## IRX3 – Iroquois-class homeodomain protein IRX-3, Homo sapiens [P78415]

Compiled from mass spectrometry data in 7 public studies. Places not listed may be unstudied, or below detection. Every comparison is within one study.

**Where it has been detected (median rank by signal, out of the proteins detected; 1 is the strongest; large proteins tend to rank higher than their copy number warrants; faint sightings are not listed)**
  SK-MEL-28 cells — rank 4500 of 11000 (1 study)
  THP-1 cells — rank 3900 of 5900 (1 study)
  MCF-7 cells — rank 4800 of 7400 (1 study)
  Huh7 cells — rank 7400 of 11000 (1 study)

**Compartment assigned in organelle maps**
  nucleus — NCI-H1975 cells

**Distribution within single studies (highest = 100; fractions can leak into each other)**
  HCC1187 cells 100, SK-BR-3 cells 96, LCC2 cells 82, HCC70 cells 68, down to MCF7 cells 32
  MDA-MB-453 cells 100, HCC1599 cells 76, HCC2157 cells 74, MDA-MB-468 cells 72, down to BT-549 cells 28
  DND-41 cells 100, P12-ICHIKAWA cells 76, CCRF-CEM cells 66, MOLT-4 cells 61, down to Kasumi-2 cells 5